## Serum polar metabolites in fasted versus fed tamoxifen-treated control mice (HILIC negative mode)

Control TgL mice, injected with tamoxifen but not expressing the inducible leukemia inhibitory factor transgene, were sampled either fed or after fasting. Serum polar metabolites were profiled by HILIC LC-MS in negative ionization mode to capture the normal metabolic response to food withdrawal.

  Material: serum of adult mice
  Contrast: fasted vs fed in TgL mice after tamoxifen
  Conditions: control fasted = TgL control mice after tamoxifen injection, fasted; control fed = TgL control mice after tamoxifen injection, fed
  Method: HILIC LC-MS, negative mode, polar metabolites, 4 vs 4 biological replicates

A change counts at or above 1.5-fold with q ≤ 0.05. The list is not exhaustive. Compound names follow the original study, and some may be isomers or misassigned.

Of 101 compounds compared, 12 were higher and 14 lower in “control fasted” than in “control fed”.

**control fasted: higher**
3-Hydroxybutyric acid: 15×, 4/4 agree; Cytidine: 4.6×, 4/4 agree; Phenylacetylglycine: 4.4×, 4/4 agree; N-Acetylglycine: 3×, 4/4 agree; Uridine: 2.6×, 4/4 agree; Carnosine: 2.6×, 4/4 agree; Pipecolic acid: 1.8×, 4/4 agree; Threonic acid: 1.7×, 4/4 agree; Creatine: 1.6×, 4/4 agree; 3-Methyl-2-oxovaleric acid: 1.6×, 4/4 agree; Taurine: 1.6×, 4/4 agree; Thymidine: 1.5×, 4/4 agree.

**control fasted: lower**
Methionine sulfoxide: 18×, 4/4 agree; N-Acetylglutamic acid: 3.7×, 4/4 agree; Hypotaurine: 2.9×, 4/4 agree; Phenylpyruvic acid: 2.8×, 4/4 agree; Hydroxyphenylpyruvic acid: 2.6×, 4/4 agree; Ornithine: 2.2×, 4/4 agree; Methionine: 2.1×, 4/4 agree; N-Acetylmethionine: 2×, 4/4 agree; Phenylalanine: 1.9×, 4/4 agree; 2-Oxoglutaric acid: 1.8×, 4/4 agree; Threonine: 1.8×, 4/4 agree; Proline: 1.7×, 4/4 agree; Tyrosine: 1.7×, 4/4 agree; Asparagine: 1.6×, 4/4 agree.

3-Hydroxybutyrate rises about 15-fold, consistent with hepatic ketogenesis during fasting. Uridine and cytidine increase, while methionine, phenylalanine, tyrosine, proline and threonine decrease, in line with lower dietary amino acid supply. Methionine sulfoxide shows a very large drop; this compound can also form through oxidation during handling.